## A0A0K8RDN7 Putative differentiation-related protein in Ixodes ricinus

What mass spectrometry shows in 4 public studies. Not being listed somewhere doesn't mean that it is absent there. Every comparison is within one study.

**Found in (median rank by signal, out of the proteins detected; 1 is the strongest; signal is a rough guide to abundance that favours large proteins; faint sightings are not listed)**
midgut — no. 86 of 810 (4 studies, 72 to 140)

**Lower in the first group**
fully fed vs unfed [midgut of Ixodes ricinus nymphs]: 2.4× (n=3)
3 days of feeding vs unfed [midgut of adult female Ixodes ricinus ticks]: 4.8× (n=3)
5 days of feeding vs unfed [midgut of adult female Ixodes ricinus ticks]: 20× (n=3)
4 days after detachment vs unfed [midgut of adult female Ixodes ricinus ticks]: 8.7× (n=3)